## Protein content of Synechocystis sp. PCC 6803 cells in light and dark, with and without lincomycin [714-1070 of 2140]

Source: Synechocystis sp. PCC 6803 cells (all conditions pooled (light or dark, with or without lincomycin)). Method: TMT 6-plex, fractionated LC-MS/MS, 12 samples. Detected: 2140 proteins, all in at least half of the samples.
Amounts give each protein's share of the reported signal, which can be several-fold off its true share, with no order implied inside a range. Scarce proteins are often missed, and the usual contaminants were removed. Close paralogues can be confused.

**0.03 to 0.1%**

| gene or accession | description |
| --- | --- |
| accD | Acetyl-coenzyme A carboxylase carboxyl transferase subunit beta |
| acsF1 | Magnesium-protoporphyrin IX monomethyl ester [oxidative] cyclase 1 |
| adk2 | Adenylate kinase 2 |
| aroE | Shikimate dehydrogenase (NADP(+)) |
| atpC | ATP synthase epsilon chain |
| bfrB | Bacterioferritin BfrB |
| bioU | (S)-8-amino-7-oxononanoate synthase BioU |
| clpP2 | ATP-dependent Clp protease proteolytic subunit 2 |
| clpR | Putative ATP-dependent Clp protease proteolytic subunit-like |
| comB | Probable 2-phosphosulfolactate phosphatase |
| cpcS1 | Chromophore lyase CpcS/CpeS 1 |
| cpcS2 | Chromophore lyase CpcS/CpeS 2 |
| cynS | Cyanate hydratase |
| dapF | Diaminopimelate epimerase |
| der | GTPase Der |
| dfrA | Putative dihydroflavonol 4-reductase |
| dspA | Drug sensory protein A |
| dxr | 1-deoxy-D-xylulose 5-phosphate reductoisomerase |
| dxs | 1-deoxy-D-xylulose-5-phosphate synthase |
| fabD | Malonyl CoA-acyl carrier protein transacylase |
| fabG | 3-oxoacyl-[acyl-carrier-protein] reductase |
| fumC | Fumarate hydratase class II |
| fur | Ferric uptake regulation protein |
| gcvH | Glycine cleavage system H protein |
| gcvP | Glycine dehydrogenase (decarboxylating) |
| glpD | Glycerol-3-phosphate dehydrogenase |
| gpsA | Glycerol-3-phosphate dehydrogenase [NAD(P)+] |
| gtr | Glucose transport protein |
| hom | Homoserine dehydrogenase |
| icfG | Protein IcfG |
| kaiC2 | Circadian clock protein KaiC2 |
| lpxB | Lipid-A-disaccharide synthase |
| lpxD | UDP-3-O-acylglucosamine N-acyltransferase |
| lysS | Lysine--tRNA ligase |
| mnmG | tRNA uridine 5-carboxymethylaminomethyl modification enzyme MnmG |
| murA | UDP-N-acetylglucosamine 1-carboxyvinyltransferase |
| murC | UDP-N-acetylmuramate--L-alanine ligase |
| murE | UDP-N-acetylmuramoyl-L-alanyl-D-glutamate--2,6-diaminopimelate ligase |
| nadB | L-aspartate oxidase |
| narB | Nitrate reductase |
| ndhA | NAD(P)H-quinone oxidoreductase subunit 1 |
| ndhF | NAD(P)H-quinone oxidoreductase chain 5 |
| ndhG | NAD(P)H-quinone oxidoreductase chain 6 |
| ndhO | NAD(P)H-quinone oxidoreductase subunit O |
| nnr | Bifunctional NAD(P)H-hydrate repair enzyme Nnr |
| parC | DNA topoisomerase 4 subunit A |
| petB | Cytochrome b6 |
| pfkA1 | ATP-dependent 6-phosphofructokinase 1 |
| phaC | Poly(3-hydroxyalkanoate) polymerase subunit PhaC |
| phrA | Deoxyribodipyrimidine photo-lyase |
| plsX | Phosphate acyltransferase |
| prfC | Peptide chain release factor 3 |
| purM | Phosphoribosylformylglycinamidine cyclo-ligase |
| purT | Formate-dependent phosphoribosylglycinamide formyltransferase |
| pyrC' | Probable dihydroorotase-like protein |
| pyrD | Dihydroorotate dehydrogenase (quinone) |
| recR | Recombination protein RecR |
| ribH | 6,7-dimethyl-8-ribityllumazine synthase |
| rpe | Ribulose-phosphate 3-epimerase |
| rplY | Large ribosomal subunit protein bL25 |
| rpmE | Large ribosomal subunit protein bL31 |
| rsmG | Ribosomal RNA small subunit methyltransferase G |
| sbpA | Sulfate-binding protein |
| sfsA | Sugar fermentation stimulation protein homolog |
| sll0033 | prolycopene isomerase |
| sll0036 | Uncharacterized protein sll0036 |
| sll0038 | PatA subfamily |
| sll0064 | Sll0064 protein |
| sll0094 | histidine kinase |
| sll0096 | Sll0096 protein |
| sll0149 | Sll0149 protein |
| sll0166 |  |
| sll0169 | Sll0169 protein |
| sll0175 | Putative ORF1 |
| sll0207 |  |
| sll0222 |  |
| sll0230 | UPF0045 protein sll0230 |
| sll0244 |  |
| sll0260 | UPF0053 protein sll0260 |
| sll0283 | Sll0283 protein |
| sll0410 | Putative esterase sll0410 |
| sll0441 | Sll0441 protein |
| sll0443 | Sll0443 protein |
| sll0482 | Sll0482 protein |
| sll0497 | Sll0497 protein |
| sll0524 | Sll0524 protein |
| sll0572 | Sll0572 protein |
| sll0656 |  |
| sll0709 |  |
| sll0710 | Sll0710 protein |
| sll0740 | Sll0740 protein |
| sll0752 | Sll0752 protein |
| sll0755 | Putative peroxiredoxin sll0755 |
| sll0877 | Sll0877 protein |
| sll0895 |  |
| sll0912 | ABC transporter |
| sll0915 |  |
| sll1004 | Sll1004 protein |
| sll1049 | Sll1049 protein |
| sll1064 | Sll1064 protein |
| sll1080 | Sll1080 protein |
| sll1118 | UPF0145 protein sll118 |
| sll1151 | Sll1151 protein |
| sll1188 | Sll1188 protein |
| sll1223 |  |
| sll1315 | Sll1315 protein |
| sll1334 | histidine kinase |
| sll1377 | Beta-monoglucosyldiacylglycerol synthase |
| sll1446 | Sll1446 protein |
| sll1456 | Sll1456 protein |
| sll1466 | Sll1466 protein |
| sll1491 | Uncharacterized WD repeat-containing protein sll1491 |
| sll1514 |  |
| sll1546 |  |
| sll1688 |  |
| sll1825 | Aklaviketone reductase |
| sll1888 | Circadian input-output histidine kinase CikA |
| sll1949 | Sll1949 protein |
| sll5075 | Sll5075 protein |
| sll7062 | CRISPR system ring nuclease SSO1393-like domain-containing protein |
| sll8001 | Sll8001 protein |
| slr0060 | Slr0060 protein |
| slr0076 | Iron-sulfur cluster assembly SufBD family protein slr0076 |
| slr0111 | Slr0111 protein |
| slr0148 | Ferredoxin |
| slr0151 | Slr0151 protein |
| slr0172 |  |
| slr0191 |  |
| slr0280 | Slr0280 protein |
| slr0315 | Slr0315 protein |
| slr0338 | Slr0338 protein |
| slr0361 | Uncharacterized RNA pseudouridine synthase slr0361 |
| slr0427 | CinA-like protein |
| slr0439 | Slr0439 protein |
| slr0440 | Slr0440 protein |
| slr0565 | Slr0565 protein |
| slr0580 | Slr0580 protein |
| slr0605 | Slr0605 protein |
| slr0619 | Slr0619 protein |
| slr0658 | Slr0658 protein |
| slr0692 |  |
| slr0719 | Slr0719 protein |
| slr0723 | Slr0723 protein |
| slr0740 | Slr0740 protein |
| slr0806 | Slr0806 protein |
| slr0835 |  |
| slr0836 |  |
| slr0872 | Slr0872 protein |
| slr0882 | Slr0882 protein |
| slr0929 | Slr0929 protein |
| slr0982 |  |
| slr0984 |  |
| slr0990 | Slr0990 protein |
| slr1041 | PatA subfamily |
| slr1055 |  |
| slr1066 | Slr1066 protein |
| slr1072 |  |
| slr1087 | Slr1087 protein |
| slr1097 | Slr1097 protein |
| slr1104 | Slr1104 protein |
| slr1116 | Slr1116 protein |
| slr1139 | Thioredoxin-like protein slr1139 |
| slr1161 | Slr1161 protein |
| slr1201 | Slr1201 protein |
| slr1205 | Ferredoxin component |
| slr1240 | Slr1240 protein |
| slr1258 | Slr1258 protein |
| slr1273 | Slr1273 protein |
| slr1434 |  |
| slr1571 | Slr1571 protein |
| slr1588 | Regulatory components of sensory transduction system |
| slr1624 | Slr1624 protein |
| slr1666 |  |
| slr1753 | Slr1753 protein |
| slr1772 | Slr1772 protein |
| slr1803 |  |
| slr1819 | Uncharacterized protein slr1819 |
| slr1880 | Slr1880 protein |
| slr1909 | NarL subfamily |
| slr2017 | Slr2017 protein |
| slr2018 | Slr2018 protein |
| slr2024 | CheY subfamily |
| slr2084 | Slr2084 protein |
| slr2101 | Slr2101 protein |
| slr6096 | Slr6096 protein |
| slr7011 | CRISPR-associated protein Csc3 |
| slr7012 | Slr7012 protein |
| slr8015 | ParA family plasmid partitioning protein |
| slr8016 | Plasmid partitioning protein |
| slr8023 | Carboxylic ester hydrolase |
| smpB | SsrA-binding protein |
| ssl2595 | Ssl2595 protein |
| ssr1600 | Ssr1600 protein |
| suhB | Inositol-1-monophosphatase |
| tpiA | Triosephosphate isomerase |
| ydiU | Protein nucleotidyltransferase YdiU |

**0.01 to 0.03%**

| gene or accession | description |
| --- | --- |
| accA | Acetyl-coenzyme A carboxylase carboxyl transferase subunit alpha |
| apt | Adenine phosphoribosyltransferase |
| aroB | 3-dehydroquinate synthase |
| atpF2 | ATP synthase subunit b' |
| ccaA | Carbonic anhydrase |
| chlD | Magnesium-chelatase subunit ChlD |
| clpX | ATP-dependent Clp protease ATP-binding subunit ClpX |
| cph2 | Phytochrome-like protein cph2 |
| cphB | Cyanophycinase |
| cysE | Serine acetyltransferase |
| cysH | Phosphoadenosine 5'-phosphosulfate reductase |
| def | Peptide deformylase |
| deoC | Deoxyribose-phosphate aldolase |
| dnaE-N | DNA polymerase III subunit alpha |
| gatC | Glutamyl-tRNA(Gln) amidotransferase subunit C |
| ggt | Glutathione hydrolase proenzyme |
| ispE | 4-diphosphocytidyl-2-C-methyl-D-erythritol kinase |
| leuD | 3-isopropylmalate dehydratase small subunit |
| mdh | Malate dehydrogenase |
| msrA1 | Peptide methionine sulfoxide reductase MsrA 1 |
| nadC | Probable nicotinate-nucleotide pyrophosphorylase [carboxylating] |
| ndhN | NAD(P)H-quinone oxidoreductase subunit N |
| nhaS5 | Na(+)/H(+) antiporter NhaS5 |
| ntcA | Global nitrogen regulator |
| nusB | Transcription antitermination protein NusB |
| pdxH | Pyridoxine/pyridoxamine 5'-phosphate oxidase |
| petD | Cytochrome b6-f complex subunit 4 |
| pma1 | Cation-transporting ATPase pma1 |
| pth | Peptidyl-tRNA hydrolase |
| queA | S-adenosylmethionine:tRNA ribosyltransferase-isomerase |
| rbpA | Putative RNA-binding protein RbpA |
| ribBA | Riboflavin biosynthesis protein RibBA |
| rub | Rubredoxin |
| secY | Protein translocase subunit SecY |
| sll0002 |  |
| sll0067 |  |
| sll0182 | Uncharacterized ABC transporter ATP-binding protein sll0182 |
| sll0374 |  |
| sll0396 | OmpR subfamily |
| sll0450 |  |
| sll0456 | Sll0456 protein |
| sll0487 | Sll0487 protein |
| sll0493 | Sll0493 protein |
| sll0585 | Sll0585 protein |
| sll0596 | Sll0596 protein |
| sll0640 | Uncharacterized transporter sll0640 |
| sll0659 | Sll0659 protein |
| sll0737 | Sll0737 protein |
| sll0804 | Sll0804 protein |
| sll0828 | Putative amidase |
| sll0842 |  |
| sll0854 | Sll0854 protein |
| sll0858 | Sll0858 protein |
| sll0873 | Carboxyaminopropylagmatine decarboxylase |
| sll0982 | Uncharacterized thylakoid-associated protein sll0982 |
| sll0994 | Sll0994 protein |
| sll1009 |  |
| sll1089 | Sll1089 protein |
| sll1247 | Uncharacterized protein sll1247 |
| sll1252 | Sll1252 protein |
| sll1304 | Probable ketose 3-epimerase |
| sll1359 | Sll1359 protein |
| sll1366 | Helicase of the snf2/rad54 family |
| sll1367 | Sll1367 protein |
| sll1371 | Catabolite gene activator protein |
| sll1380 | Sll1380 protein |
| sll1399 | Sll1399 protein |
| sll1434 |  |
| sll1459 | Putative 5'-nucleotidase alr3139 |
| sll1581 |  |
| sll1584 | Sll1584 protein |
| sll1662 |  |
| sll1665 | Sll1665 protein |
| sll1667 |  |
| sll1835 | Sll1835 protein |
| sll1862 | Sll1862 protein |
| sll1863 | Sll1863 protein |
| sll1892 | Sll1892 protein |
| sll1911 | Sll1911 protein |
| sll1913 | Sll1913 protein |
| sll1971 | Sll1971 protein |
| sll5034 | Sll5034 protein |
| sll6017 | Sll6017 protein |
| sll7043 | Uncharacterized protein |
| sll7085 | CRISPR type III-associated protein domain-containing protein |
| sll7087 | CRISPR type III-associated protein domain-containing protein |
| slr0007 | Slr0007 protein |
| slr0021 | Putative protease slr0021 |
| slr0038 | Slr0038 protein |
| slr0056 |  |
| slr0089 |  |
| slr0110 | Slr0110 protein |
| slr0201 |  |
| slr0320 | Slr0320 protein |
| slr0387 |  |
| slr0435 |  |
| slr0455 | Slr0455 protein |
| slr0477 |  |
| slr0493 |  |
| slr0518 |  |
| slr0609 | 47 kD protein |
| slr0624 | UDP-N-acetylglucosamine 2-epimerase (non-hydrolyzing) |
| slr0626 | Slr0626 protein |
| slr0646 |  |
| slr0670 | Slr0670 protein |
| slr0698 | Slr0698 protein |
| slr0765 | Slr0765 protein |
| slr0829 | Slr0829 protein |
| slr0842 | Slr0842 protein |
| slr0930 | Slr0930 protein |
| slr0942 | Aldo/keto reductase slr0942 |
| slr0983 |  |
| slr1033 | Slr1033 protein |
| slr1035 | Slr1035 protein |
| slr1065 | Slr1065 protein |
| slr1070 | Slr1070 protein |
| slr1076 | Slr1076 protein |
| slr1100 | Slr1100 protein |
| slr1143 | Slr1143 protein |
| slr1207 | Slr1207 protein |
| slr1353 | Uncharacterized protein slr1353 |
| slr1407 | Slr1407 protein |
| slr1417 | Uncharacterized protein slr1417 |
| slr1435 |  |
| slr1444 | Slr1444 protein |
| slr1521 |  |
| slr1537 | Slr1537 protein |
| slr1552 | Slr1552 protein |
| slr1556 |  |
| slr1603 | Slr1603 protein |
| slr1612 | Slr1612 protein |
| slr1618 | Slr1618 protein |
| slr1668 | Slr1668 protein |
| slr1681 | Slr1681 protein |
| slr1710 |  |
| slr1742 |  |
| slr1764 | Uncharacterized protein slr1764 |
| slr1799 | Slr1799 protein |
| slr1853 | Slr1853 protein |
| slr1931 | Slr1931 protein |
| slr1983 | histidine kinase |
| slr1998 | Slr1998 protein |
| slr2025 | Slr2025 protein |
| slr2043 |  |
| slr2047 | PhoH-like protein |
| slr2098 | Circadian input-output histidine kinase CikA |
| slr2123 | D-isomer specific 2-hydroxyacid dehydrogenase family |
| slr2124 | Short-chain alcohol dehydrogenase family |
| slr2125 | Slr2125 protein |
| slr2141 | Methylenetetrahydrofolate reductase |
| slr5051 | Phosphomannomutase |
| slr5058 | Slr5058 protein |
| slr6016 | Slr6016 protein |
| slr7061 | CRISPR-associated protein TM1812 |
| spkC | Serine/threonine-protein kinase C |
| ssl1972 | UPF0367 protein ssl1972 |
| ssr0693 | Ssr0693 protein |
| ssr1480 | RNA-binding protein |
| ureD | Urease accessory protein UreD |
| ycf3 | Photosystem I assembly protein Ycf3 |
| ziaA | Zinc-transporting ATPase |